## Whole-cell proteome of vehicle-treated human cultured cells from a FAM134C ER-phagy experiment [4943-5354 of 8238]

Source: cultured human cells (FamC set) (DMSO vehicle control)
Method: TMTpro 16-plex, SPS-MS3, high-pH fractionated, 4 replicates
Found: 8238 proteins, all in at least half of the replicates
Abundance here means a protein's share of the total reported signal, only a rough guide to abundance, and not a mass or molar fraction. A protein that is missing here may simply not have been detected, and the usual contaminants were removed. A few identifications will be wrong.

Microtubule-associated protein RP/EB family member 3 (MAPRE3): 41 ppm; Ubiquitin domain-containing protein 1 (UBTD1): 41 ppm; Protein ARK2N (ARK2N): 41 ppm; Elongator complex protein 4 (ELP4): 41 ppm; CD276 antigen (CD276): 41 ppm; Septin-6 (SEPTIN6): 41 ppm; Centromere protein N (CENPN): 41 ppm; 6-phosphogluconolactonase (PGLS): 41 ppm; Volume-regulated anion channel subunit LRRC8D (LRRC8D): 41 ppm; SOSS complex subunit C (INIP): 41 ppm; Peroxisomal carnitine O-octanoyltransferase (CROT): 41 ppm; Kinetochore-associated protein NSL1 homolog (NSL1): 41 ppm; TBC1 domain family member 10A (TBC1D10A): 41 ppm; Endoplasmic reticulum-Golgi intermediate compartment protein 2 (ERGIC2): 41 ppm; LIM domain-containing protein ajuba (AJUBA): 41 ppm; Ataxin-3 (ATXN3): 41 ppm; RNA N(6)-adenosine-methyltransferase METTL16 (METTL16): 41 ppm; Transforming growth factor-beta receptor-associated protein 1 (TGFBRAP1): 41 ppm; Protein SREK1IP1 (SREK1IP1): 41 ppm; Protein LSM14 homolog A (LSM14A): 41 ppm.
PRA1 family protein 2 (PRAF2): 41 ppm; Charged multivesicular body protein 7 (CHMP7): 41 ppm; Ribonuclease P protein subunit p25-like protein (RPP25L): 41 ppm; Small integral membrane protein 12 (SMIM12): 41 ppm; Protein zyg-11 homolog B (ZYG11B): 41 ppm; Small ribosomal subunit protein uS11m (MRPS11): 41 ppm; Centrosomal protein of 78 kDa (CEP78): 41 ppm; Folylpolyglutamate synthase, mitochondrial (FPGS): 41 ppm; Membrane-associated guanylate kinase, WW and PDZ domain-containing protein 3 (MAGI3): 41 ppm; Beta-citrylglutamate synthase B (RIMKLB): 40 ppm; Cytoplasmic protein NCK2 (NCK2): 40 ppm; UDP-N-acetylglucosamine--dolichyl-phosphate N-acetylglucosaminephosphotransferase (DPAGT1): 40 ppm; 1-phosphatidylinositol 4,5-bisphosphate phosphodiesterase delta-1 (PLCD1): 40 ppm; Sorting nexin-18 (SNX18): 40 ppm; Glycerol-3-phosphate acyltransferase 4 (GPAT4): 40 ppm; YEATS domain-containing protein 4 (YEATS4): 40 ppm; Myc proto-oncogene protein (MYC): 40 ppm; SNARE-associated protein Snapin (SNAPIN): 40 ppm; Metalloendopeptidase OMA1, mitochondrial (OMA1): 40 ppm; Small ubiquitin-related modifier 2 (SUMO2): 40 ppm.
Epsin-1 (EPN1): 40 ppm; Cysteine-rich motor neuron 1 protein (CRIM1): 40 ppm; E3 ubiquitin-protein ligase MARCHF5 (MARCHF5): 40 ppm; Trinucleotide repeat-containing gene 18 protein (TNRC18): 40 ppm; Ubiquitin-conjugating enzyme E2 G2 (UBE2G2): 40 ppm; Protein NDRG2 (NDRG2): 40 ppm; Tubulin beta-4A chain (TUBB4A): 40 ppm; Store-operated calcium entry-associated regulatory factor (SARAF): 40 ppm; WASH complex subunit 2C (WASHC2C): 40 ppm; Transmembrane protein 201 (TMEM201): 40 ppm; Zinc finger CCCH domain-containing protein 8 (ZC3H8): 40 ppm; Selenocysteine insertion sequence-binding protein 2-like (SECISBP2L): 40 ppm; Phytanoyl-CoA dioxygenase, peroxisomal (PHYH): 40 ppm; Abl interactor 2 (ABI2): 40 ppm; Ubiquitin-associated domain-containing protein 2 (UBAC2): 40 ppm; Plexin-D1 (PLXND1): 40 ppm; Sorting nexin-33 (SNX33): 40 ppm; NADH dehydrogenase [ubiquinone] 1 alpha subcomplex subunit 12 (NDUFA12): 40 ppm; Monoglyceride lipase (MGLL): 40 ppm; Isoaspartyl peptidase/L-asparaginase (ASRGL1): 40 ppm.
Interleukin-1 receptor accessory protein (IL1RAP): 40 ppm; Puratrophin-1 (PLEKHG4): 40 ppm; Polyunsaturated fatty acid 5-lipoxygenase (ALOX5): 40 ppm; DNA excision repair protein ERCC-1 (ERCC1): 40 ppm; Testis-expressed protein 30 (TEX30): 40 ppm; Bifunctional heparan sulfate N-deacetylase/N-sulfotransferase 1 (NDST1): 40 ppm; Phosphorylase b kinase regulatory subunit alpha, liver isoform (PHKA2): 40 ppm; D-glucuronyl C5-epimerase (GLCE): 40 ppm; Probable ribosome biogenesis protein RLP24 (RSL24D1): 39 ppm; Palmitoyltransferase ZDHHC13 (ZDHHC13): 39 ppm; Thioredoxin-like protein 4B (TXNL4B): 39 ppm; T-complex protein 11-like protein 1 (TCP11L1): 39 ppm; Transcription factor E3 (TFE3): 39 ppm; Smad nuclear-interacting protein 1 (SNIP1): 39 ppm; F-box only protein 21 (FBXO21): 39 ppm; Baculoviral IAP repeat-containing protein 5 (BIRC5): 39 ppm; Importin-13 (IPO13): 39 ppm; Cytochrome c oxidase assembly factor 3 homolog, mitochondrial (COA3): 39 ppm; Serine/threonine-protein kinase D1 (PRKD1): 39 ppm; Sodium channel and clathrin linker 1 (SCLT1): 39 ppm.
Zinc finger protein 40 (HIVEP1): 39 ppm; BH3-interacting domain death agonist (BID): 39 ppm; RING finger protein unkempt homolog (UNK): 39 ppm; Kelch domain-containing protein 4 (KLHDC4): 39 ppm; Heme A synthase COX15 (COX15): 39 ppm; HCLS1-binding protein 3 (HS1BP3): 39 ppm; Stearoyl-CoA desaturase 5 (SCD5): 39 ppm; Cell division control protein 6 homolog (CDC6): 39 ppm; Neuronal-specific septin-3 (SEPTIN3): 39 ppm; Protein PRR14L (PRR14L): 39 ppm; Junctional adhesion molecule C (JAM3): 39 ppm; Hypoxia-inducible factor 1-alpha inhibitor (HIF1AN): 39 ppm; Sortilin (SORT1): 39 ppm; RNA-binding protein 33 (RBM33): 39 ppm; Coiled-coil domain-containing protein 117 (CCDC117): 39 ppm; Ral GTPase-activating protein subunit beta (RALGAPB): 39 ppm; TIMELESS-interacting protein (TIPIN): 39 ppm; Lysosomal phospholipase A and acyltransferase (PLA2G15): 39 ppm; Chromatin modification-related protein MEAF6 (MEAF6): 39 ppm; NHS-like protein 2 (NHSL2): 39 ppm.
Transmembrane and coiled-coil domain-containing protein 3 (TMCO3): 39 ppm; Collagen alpha-1(I) chain (COL1A1): 39 ppm; Ras-related protein Rab-27A (RAB27A): 39 ppm; Proline and serine-rich protein 2 (PROSER2): 39 ppm; Transmembrane protein 126A (TMEM126A): 39 ppm; Cell division cycle-associated protein 3 (CDCA3): 39 ppm; HEAT repeat-containing protein 5A (HEATR5A): 39 ppm; Large ribosomal subunit protein mL51 (MRPL51): 39 ppm; Beta-arrestin-2 (ARRB2): 39 ppm; U1 small nuclear ribonucleoprotein C (SNRPC): 39 ppm; Protein KTI12 homolog (KTI12): 39 ppm; POC1 centriolar protein homolog A (POC1A): 39 ppm; Glycerophosphocholine phosphodiesterase GPCPD1 (GPCPD1): 39 ppm; Serine/threonine-protein kinase Chk2 (CHEK2): 39 ppm; FERM, ARHGEF and pleckstrin domain-containing protein 2 (FARP2): 39 ppm; Caspase-3 (CASP3): 39 ppm; Calcium and integrin-binding protein 1 (CIB1): 39 ppm; Dyslexia-associated protein KIAA0319-like protein (KIAA0319L): 39 ppm; Glycolipid transfer protein (GLTP): 39 ppm; E3 ubiquitin-protein ligase MARCHF6 (MARCHF6): 39 ppm.
SEC14 domain and spectrin repeat-containing protein 1 (SESTD1): 39 ppm; Folliculin-interacting protein 1 (FNIP1): 39 ppm; Lysophosphatidic acid phosphatase type 6 (ACP6): 39 ppm; DNA polymerase epsilon subunit 4 (POLE4): 38 ppm; Ribosomal protein eL22-like (RPL22L1): 38 ppm; Mitochondrial fission 1 protein (FIS1): 38 ppm; Transcription factor E2-alpha (TCF3): 38 ppm; Spindlin-1 (SPIN1): 38 ppm; FLYWCH-type zinc finger-containing protein 1 (FLYWCH1): 38 ppm; Coiled-coil domain-containing protein 127 (CCDC127): 38 ppm; KH homology domain-containing protein 4 (KHDC4): 38 ppm; SLIT-ROBO Rho GTPase-activating protein 1 (SRGAP1): 38 ppm; MAP kinase-activated protein kinase 2 (MAPKAPK2): 38 ppm; Transmembrane protein 230 (TMEM230): 38 ppm; Arginyl-tRNA--protein transferase 1 (ATE1): 38 ppm; NudC domain-containing protein 2 (NUDCD2): 38 ppm; Cystathionine gamma-lyase (CTH): 38 ppm; ATP synthase F(0) complex subunit e, mitochondrial (ATP5ME): 38 ppm; Histone chaperone ASF1A (ASF1A): 38 ppm; DCC-interacting protein 13-beta (APPL2): 38 ppm.
Monoacylglycerol lipase ABHD6 (ABHD6): 38 ppm; Glutathione S-transferase Mu 4 (GSTM4): 38 ppm; ATP-dependent RNA helicase DDX19B (DDX19B): 38 ppm; Rab-like protein 2B (RABL2B): 38 ppm; Ubiquitin carboxyl-terminal hydrolase 33 (USP33): 38 ppm; Neogenin (NEO1): 38 ppm; WD repeat-containing protein 7 (WDR7): 38 ppm; A-kinase anchor protein 11 (AKAP11): 38 ppm; Serine/threonine-protein phosphatase 4 regulatory subunit 4 (PPP4R4): 38 ppm; 5-formyltetrahydrofolate cyclo-ligase (MTHFS): 38 ppm; Intracellular hyaluronan-binding protein 4 (HABP4): 38 ppm; Centrosomal protein of 44 kDa (CEP44): 38 ppm; 5-oxoprolinase (OPLAH): 38 ppm; Rhophilin-2 (RHPN2): 38 ppm; 3-oxoacyl-[acyl-carrier-protein] synthase, mitochondrial (OXSM): 38 ppm; Apoptosis-enhancing nuclease (AEN): 38 ppm; Zinc finger protein 687 (ZNF687): 38 ppm; DNA helicase B (HELB): 38 ppm; Small COPII coat GTPase SAR1B (SAR1B): 38 ppm; SEC14-like protein 2 (SEC14L2): 38 ppm.
Osteoclast-stimulating factor 1 (OSTF1): 38 ppm; Vacuolar protein sorting-associated protein 54 (VPS54): 38 ppm; Lipoyl synthase, mitochondrial (LIAS): 38 ppm; ATP-dependent (S)-NAD(P)H-hydrate dehydratase (NAXD): 38 ppm; Dehydrogenase/reductase SDR family member 6 (BDH2): 38 ppm; NADH dehydrogenase [ubiquinone] 1 alpha subcomplex subunit 8 (NDUFA8): 38 ppm; tRNA (cytidine(32)/guanosine(34)-2'-O)-methyltransferase (FTSJ1): 38 ppm; Nucleotide exchange factor SIL1 (SIL1): 38 ppm; Cerebellar degeneration-related protein 2-like (CDR2L): 38 ppm; Cilia- and flagella-associated protein 298 (CFAP298): 38 ppm; Heat shock factor-binding protein 1 (HSBP1): 38 ppm; Cyclic AMP-dependent transcription factor ATF-1 (ATF1): 38 ppm; Peroxisome proliferator-activated receptor gamma coactivator-related protein 1 (PPRC1): 38 ppm; Caskin-2 (CASKIN2): 38 ppm; Phosphatidylinositol 3-kinase regulatory subunit alpha (PIK3R1): 38 ppm; cGMP-dependent 3',5'-cyclic phosphodiesterase (PDE2A): 38 ppm; CDKN2AIP N-terminal-like protein (CDKN2AIPNL): 38 ppm; Phosphatidate phosphatase LPIN2 (LPIN2): 38 ppm; Carbonic anhydrase 13 (CA13): 38 ppm; Dihydropyrimidinase-related protein 5 (DPYSL5): 38 ppm.
Methenyltetrahydrofolate synthase domain-containing protein (MTHFSD): 38 ppm; Ras-related protein Rab-33B (RAB33B): 38 ppm; Deoxyguanosine kinase, mitochondrial (DGUOK): 38 ppm; DIS3-like exonuclease 1 (DIS3L): 38 ppm; Leucine-rich repeat and calponin homology domain-containing protein 1 (LRCH1): 38 ppm; Methyltransferase-like 26 (METTL26): 38 ppm; Surfeit locus protein 1 (SURF1): 38 ppm; Serine/threonine-protein phosphatase 2A 56 kDa regulatory subunit alpha isoform (PPP2R5A): 38 ppm; Next to BRCA1 gene 1 protein (NBR1): 38 ppm; Regulation of nuclear pre-mRNA domain-containing protein 1A (RPRD1A): 38 ppm; Mitochondrial nicotinamide adenine dinucleotide transporter SLC25A52 (SLC25A52): 38 ppm; LEM domain-containing protein 2 (LEMD2): 38 ppm; Alpha-1,6-mannosylglycoprotein 6-beta-N-acetylglucosaminyltransferase A (MGAT5): 38 ppm; CREB-regulated transcription coactivator 2 (CRTC2): 38 ppm; Delta-aminolevulinic acid dehydratase (ALAD): 38 ppm; Arylsulfatase A (ARSA): 38 ppm; Gamma-synuclein (SNCG): 38 ppm; Alpha/beta-tubulin-N-acetyltransferase 9 (NAT9): 38 ppm; Vesicle transport protein GOT1B (GOLT1B): 38 ppm; Transcriptional adapter 3 (TADA3): 37 ppm.
Urokinase plasminogen activator surface receptor (PLAUR): 37 ppm; Rab-like protein 3 (RABL3): 37 ppm; Disco-interacting protein 2 homolog A (DIP2A): 37 ppm; Inositol polyphosphate 4-phosphatase type II (INPP4B): 37 ppm; AMMECR1-like protein (AMMECR1L): 37 ppm; Frataxin, mitochondrial (FXN): 37 ppm; Mediator of RNA polymerase II transcription subunit 10 (MED10): 37 ppm; Atrial natriuretic peptide receptor 2 (NPR2): 37 ppm; Antigen peptide transporter 1 (TAP1): 37 ppm; Casein kinase I isoform gamma-1 (CSNK1G1): 37 ppm; Dipeptidyl peptidase 8 (DPP8): 37 ppm; Zinc finger and BTB domain-containing protein 20 (ZBTB20): 37 ppm; Putative GTP-binding protein 6 (GTPBP6): 37 ppm; Mitochondrial import receptor subunit TOM6 homolog (TOMM6): 37 ppm; Metal transporter CNNM2 (CNNM2): 37 ppm; Tubulin-specific chaperone C (TBCC): 37 ppm; Inositol-trisphosphate 3-kinase A (ITPKA): 37 ppm; UDP-galactose translocator (SLC35A2): 37 ppm; Synaptic vesicle glycoprotein 2A (SV2A): 37 ppm; SAM and SH3 domain-containing protein 1 (SASH1): 37 ppm.
Tetratricopeptide repeat protein 38 (TTC38): 37 ppm; Zinc finger protein 787 (ZNF787): 37 ppm; [Pyruvate dehydrogenase (acetyl-transferring)] kinase isozyme 2, mitochondrial (PDK2): 37 ppm; Kelch-like protein 11 (KLHL11): 37 ppm; AP-4 complex subunit epsilon-1 (AP4E1): 37 ppm; Protein Jade-3 (JADE3): 37 ppm; N-acetylgalactosamine kinase (GALK2): 37 ppm; Multifunctional methyltransferase subunit TRM112-like protein (TRMT112): 37 ppm; Phosphatidylinositol-3,5-bisphosphate 3-phosphatase MTMR14 (MTMR14): 37 ppm; ADP-ribosylation factor-like protein 6-interacting protein 1 (ARL6IP1): 37 ppm; Mediator of RNA polymerase II transcription subunit 7 (MED7): 37 ppm; Ubiquilin-1 (UBQLN1): 37 ppm; SCL-interrupting locus protein (STIL): 37 ppm; Mesoderm induction early response protein 3 (MIER3): 37 ppm; Serine/threonine-protein kinase RIO1 (RIOK1): 37 ppm; 1-phosphatidylinositol 3-phosphate 5-kinase (PIKFYVE): 37 ppm; Cathepsin Z (CTSZ): 37 ppm; Derlin-1 (DERL1): 37 ppm; Serine/threonine-protein kinase 11-interacting protein (STK11IP): 37 ppm; E3 ubiquitin-protein ligase RNF169 (RNF169): 37 ppm.
Beta-1,3-glucosyltransferase (B3GLCT): 37 ppm; Armadillo repeat-containing X-linked protein 2 (ARMCX2): 37 ppm; Protein capicua homolog (CIC): 37 ppm; Ubiquitin-fold modifier 1 (UFM1): 37 ppm; Methionine aminopeptidase 1D, mitochondrial (METAP1D): 37 ppm; Sigma non-opioid intracellular receptor 1 (SIGMAR1): 37 ppm; Zinc finger protein 143 (ZNF143): 37 ppm; FERM domain-containing protein 8 (FRMD8): 37 ppm; Neurofascin (NFASC): 37 ppm; Male-specific lethal 1 homolog (MSL1): 37 ppm; Actin nucleation-promoting factor WASL (WASL): 37 ppm; Transcription factor E2F6 (E2F6): 37 ppm; G patch domain-containing protein 1 (GPATCH1): 37 ppm; Neuromodulin (GAP43): 37 ppm; Glycerol-3-phosphate dehydrogenase 1-like protein (GPD1L): 37 ppm; COMM domain-containing protein 7 (COMMD7): 37 ppm; Ubiquitin-conjugating enzyme E2 variant 2 (UBE2V2): 37 ppm; Reduced folate transporter (SLC19A1): 37 ppm; F-box only protein 3 (FBXO3): 37 ppm; COMM domain-containing protein 5 (COMMD5): 37 ppm.
Dual specificity mitogen-activated protein kinase kinase 4 (MAP2K4): 37 ppm; A-kinase anchor protein 13 (AKAP13): 37 ppm; Phosphomannomutase 1 (PMM1): 37 ppm; Serine/threonine-protein kinase MARK1 (MARK1): 36 ppm; Centromere protein O (CENPO): 36 ppm; Rhomboid domain-containing protein 2 (RHBDD2): 36 ppm; 3-hydroxy-3-methylglutaryl-coenzyme A reductase (HMGCR): 36 ppm; Phosphomevalonate kinase (PMVK): 36 ppm; Serine/threonine-protein kinase TAO3 (TAOK3): 36 ppm; Proto-oncogene tyrosine-protein kinase Src (SRC): 36 ppm; Charged multivesicular body protein 6 (CHMP6): 36 ppm; Mechanosensitive cation channel TMEM63B (TMEM63B): 36 ppm; N-acylneuraminate-9-phosphatase (NANP): 36 ppm; Protein NipSnap homolog 1 (NIPSNAP1): 36 ppm; Transformer-2 protein homolog alpha (TRA2A): 36 ppm; GPN-loop GTPase 2 (GPN2): 36 ppm; Vacuolar protein-sorting-associated protein 25 (VPS25): 36 ppm; Centrosomal protein of 170 kDa protein B (CEP170B): 36 ppm; Dual specificity protein kinase CLK3 (CLK3): 36 ppm; Solute carrier family 25 member 16 (SLC25A16): 36 ppm.
Integrator complex subunit 15 (INTS15): 36 ppm; Centrosomal protein of 152 kDa (CEP152): 36 ppm; Long-chain fatty acid transport protein 1 (SLC27A1): 36 ppm; PRKC apoptosis WT1 regulator protein (PAWR): 36 ppm; Zinc finger protein 574 (ZNF574): 36 ppm; Protein FAM32A (FAM32A): 36 ppm; ATP-binding cassette sub-family C member 5 (ABCC5): 36 ppm; LYR motif-containing protein 4 (LYRM4): 36 ppm; BAG family molecular chaperone regulator 1 (BAG1): 36 ppm; Dual serine/threonine and tyrosine protein kinase (DSTYK): 36 ppm; Phosducin-like protein (PDCL): 36 ppm; AF4/FMR2 family member 1 (AFF1): 36 ppm; Prenylcysteine oxidase 1-like (PCYOX1L): 36 ppm; Transcription termination factor 1, mitochondrial (MTERF1): 36 ppm; GH3 domain-containing protein (GHDC): 36 ppm; rRNA-processing protein FCF1 homolog (FCF1): 36 ppm; Etoposide-induced protein 2.4 homolog (EI24): 36 ppm; Probable RNA-binding protein EIF1AD (EIF1AD): 36 ppm; Proteasome subunit beta type-9 (PSMB9): 36 ppm; NAD-dependent protein deacylase sirtuin-6 (SIRT6): 36 ppm.
Acyl-CoA synthetase short-chain family member 3, mitochondrial (ACSS3): 36 ppm; Guanine nucleotide exchange factor for Rab-3A (RAB3IL1): 36 ppm; VIP36-like protein (LMAN2L): 36 ppm; Nucleoside diphosphate kinase 6 (NME6): 36 ppm; Probable phospholipid-transporting ATPase IIA (ATP9A): 36 ppm; Unconventional myosin-IXa (MYO9A): 36 ppm; Ran-binding protein 10 (RANBP10): 36 ppm; Cytosolic iron-sulfur assembly component 3 (CIAO3): 36 ppm; HLA class I histocompatibility antigen, A alpha chain (HLA-A): 36 ppm; Methyl-CpG-binding domain protein 2 (MBD2): 36 ppm; Kinesin-associated protein 3 (KIFAP3): 36 ppm; EH domain-containing protein 2 (EHD2): 36 ppm; HAUS augmin-like complex subunit 1 (HAUS1): 36 ppm; Mixed lineage kinase domain-like protein (MLKL): 36 ppm; Four and a half LIM domains protein 3 (FHL3): 36 ppm; Proteasome assembly chaperone 3 (PSMG3): 35 ppm; Calmodulin-regulated spectrin-associated protein 3 (CAMSAP3): 35 ppm; DnaJ homolog subfamily C member 16 (DNAJC16): 35 ppm; Corrinoid adenosyltransferase MMAB (MMAB): 35 ppm; Cytoplasmic dynein 2 intermediate chain 2 (DYNC2I2): 35 ppm.
Nuclear transcription factor Y subunit alpha (NFYA): 35 ppm; Glycosyltransferase 8 domain-containing protein 1 (GLT8D1): 35 ppm; Translocating chain-associated membrane protein 2 (TRAM2): 35 ppm; Fructose-bisphosphate aldolase C (ALDOC): 35 ppm; PDZ domain-containing protein 11 (PDZD11): 35 ppm; LINE-1 retrotransposable element ORF1 protein (L1RE1): 35 ppm; DNA-directed RNA polymerase II subunit RPB9 (POLR2I): 35 ppm; SH3 domain-binding glutamic acid-rich-like protein 3 (SH3BGRL3): 35 ppm; AP-4 complex subunit beta-1 (AP4B1): 35 ppm; Mitochondrial import receptor subunit TOM20 homolog (TOMM20): 35 ppm; Epithelial cell adhesion molecule (EPCAM): 35 ppm; Lysosomal cobalamin transporter ABCD4 (ABCD4): 35 ppm; F-BAR domain only protein 2 (FCHO2): 35 ppm; E3 ubiquitin-protein ligase TRIM68 (TRIM68): 35 ppm; Ganglioside-induced differentiation-associated protein 1 (GDAP1): 35 ppm; Syntaxin-16 (STX16): 35 ppm; Vesicle transport protein USE1 (USE1): 35 ppm; Proline-serine-threonine phosphatase-interacting protein 2 (PSTPIP2): 35 ppm; Ribosome quality control complex subunit TCF25 (TCF25): 35 ppm; Protein prenyltransferase alpha subunit repeat-containing protein 1 (PTAR1): 35 ppm.
Zinc finger MYND domain-containing protein 11 (ZMYND11): 35 ppm; Calcium-regulated heat-stable protein 1 (CARHSP1): 35 ppm; Protein PHTF2 (PHTF2): 35 ppm; tRNA (cytosine(38)-C(5))-methyltransferase (TRDMT1): 35 ppm; Magnesium-dependent phosphatase 1 (MDP1): 35 ppm; Serine/threonine-protein phosphatase 2A regulatory subunit B'' subunit alpha (PPP2R3A): 35 ppm; Ubiquitin-like protein ISG15 (ISG15): 35 ppm; Linker for activation of T-cells family member 2 (LAT2): 35 ppm; Anion exchange protein 2 (SLC4A2): 35 ppm; Centrosomal protein of 41 kDa (CEP41): 35 ppm; Protein O-glucosyltransferase 1 (POGLUT1): 35 ppm; Serine hydrolase RBBP9 (RBBP9): 35 ppm; Lipid droplet-associated hydrolase (LDAH): 35 ppm; Bis(5'-nucleosyl)-tetraphosphatase [asymmetrical] (NUDT2): 35 ppm; IQ calmodulin-binding motif-containing protein 1 (IQCB1): 35 ppm; DNA repair and recombination protein RAD54B (RAD54B): 35 ppm; EPM2A-interacting protein 1 (EPM2AIP1): 35 ppm; Cobalamin trafficking protein CblD (MMADHC): 35 ppm; Zinc transporter 7 (SLC30A7): 35 ppm; Kynurenine--oxoglutarate transaminase 1 (KYAT1): 35 ppm.
U6 snRNA-associated Sm-like protein LSm5 (LSM5): 35 ppm; Kelch-like protein 7 (KLHL7): 35 ppm; Small nuclear ribonucleoprotein Sm D1 (SNRPD1): 35 ppm; TAF5-like RNA polymerase II p300/CBP-associated factor-associated factor 65 kDa subunit 5L (TAF5L): 35 ppm; Pre-rRNA-processing protein TSR2 homolog (TSR2): 35 ppm; Inhibitor of growth protein 1 (ING1): 35 ppm; Small ribosomal subunit protein uS12m (MRPS12): 35 ppm; Alternative protein MKKS (MKKS): 35 ppm; Peroxisomal membrane protein PEX16 (PEX16): 35 ppm; Interferon regulatory factor 2 (IRF2): 35 ppm; Dolichyl-diphosphooligosaccharide--protein glycosyltransferase subunit TUSC3 (TUSC3): 35 ppm; Trafficking protein particle complex subunit 12 (TRAPPC12): 35 ppm; Inositol 1,4,5-trisphosphate-gated calcium channel ITPR1 (ITPR1): 35 ppm; Target of rapamycin complex 2 subunit MAPKAP1 (MAPKAP1): 35 ppm; Myc-associated zinc finger protein (MAZ): 35 ppm; Creatine kinase U-type, mitochondrial (CKMT1A): 35 ppm; RNA-binding protein MEX3D (MEX3D): 35 ppm; Bifunctional arginine demethylase and lysyl-hydroxylase JMJD6 (JMJD6): 35 ppm; Mitochondrial import receptor subunit TOM7 homolog (TOMM7): 35 ppm; Tenascin (TNC): 35 ppm.
Tumor suppressor candidate 2 (TUSC2): 35 ppm; Antiviral innate immune response effector IFIT1 (IFIT1): 34 ppm; Arfaptin-2 (ARFIP2): 34 ppm; UPF0449 protein C19orf25 (C19orf25): 34 ppm; Myotubularin-related protein 9 (MTMR9): 34 ppm; Acyl-CoA:lysophosphatidylglycerol acyltransferase 1 (LPGAT1): 34 ppm; SWI/SNF-related matrix-associated actin-dependent regulator of chromatin subfamily E member 1-related (HMG20B): 34 ppm; Nectin-3 (NECTIN3): 34 ppm; Translation initiation factor eIF2 assembly protein (CDC123): 34 ppm; Sterol regulatory element-binding protein cleavage-activating protein (SCAP): 34 ppm; Nuclear receptor coactivator 3 (NCOA3): 34 ppm; Protein FAM241B (FAM241B): 34 ppm; B-cell lymphoma/leukemia 10 (BCL10): 34 ppm; Bifunctional coenzyme A synthase (COASY): 34 ppm; FERM domain-containing protein 6 (FRMD6): 34 ppm; ERBB receptor feedback inhibitor 1 (ERRFI1): 34 ppm; Proline-rich protein 12 (PRR12): 34 ppm; Serine/threonine-protein kinase TAO2 (TAOK2): 34 ppm; Pyrroline-5-carboxylate reductase 3 (PYCR3): 34 ppm; Dehydrogenase/reductase SDR family member 7B (DHRS7B): 34 ppm.
Taperin (TPRN): 34 ppm; Mitochondrial inner membrane protein Mpv17 (MPV17): 34 ppm; B-cell lymphoma/leukemia 11B (BCL11B): 34 ppm; E3 ubiquitin-protein ligase RLIM (RLIM): 34 ppm; Isoamyl acetate-hydrolyzing esterase 1 homolog (IAH1): 34 ppm; Oxysterol-binding protein-related protein 2 (OSBPL2): 34 ppm; Polypeptide N-acetylgalactosaminyltransferase 6 (GALNT6): 34 ppm; Mitogen-activated protein kinase 7 (MAPK7): 34 ppm; THAP domain-containing protein 11 (THAP11): 34 ppm; AP-5 complex subunit beta-1 (AP5B1): 34 ppm; LisH domain-containing protein ARMC9 (ARMC9): 34 ppm; Transcription factor Gibbin (AHDC1): 34 ppm.